Title: FA 18:4;O

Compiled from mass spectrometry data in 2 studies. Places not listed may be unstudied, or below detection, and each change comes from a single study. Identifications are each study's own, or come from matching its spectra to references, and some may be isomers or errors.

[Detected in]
  plant tissue (Causonis japonica); 1 study
  plant tissue (Cinnamomum camphora); 1 study
  plant tissue (Lespedeza thunbergii subsp. formosa); 1 study
  lung (Mus musculus); 1 study
  lung (Mus musculus with Mycobacterium tuberculosis); 1 study
  multiple tissues (Musa balbisiana); 1 study
  whole plant tissues (Physcomitrium patens); 1 study
  several tissues (Solidago canadensis); 1 study